# Streptomyces coelicolor Regulatory protein (SCO4677)

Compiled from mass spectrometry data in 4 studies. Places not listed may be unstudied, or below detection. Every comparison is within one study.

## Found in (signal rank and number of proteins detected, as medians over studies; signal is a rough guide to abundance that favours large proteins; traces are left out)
* cultured cells | rank 660 of 1900 (4 studies, 120 to 950)

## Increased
* mycelium of Streptomyces coelicolor M145 from batch fermentations | 41 h vs 29 h after inoculation (after vs before phosphate depletion) | 1.8-fold (n=3)

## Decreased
* mycelium of Streptomyces coelicolor M1152 from batch fermentations | 65 h vs 33 h after inoculation (after vs before phosphate depletion) | 1.7-fold (n=3)
* mycelium of Streptomyces coelicolor M1152 from batch fermentations vs mycelium of Streptomyces coelicolor M145 from batch fermentations | M1152 vs M145 at 33 h after inoculation | 2.3-fold (n=3)
* Streptomyces coelicolor colonies grown on SFM agar | strain 2H1I vs wild type | 5.5-fold (n=3)
* Streptomyces coelicolor colonies grown on SFM agar | strain 9H1A vs wild type | 8.8-fold (n=3)
* Streptomyces coelicolor colonies grown on SFM agar | strain 9H1B vs wild type | 1.5-fold (n=3)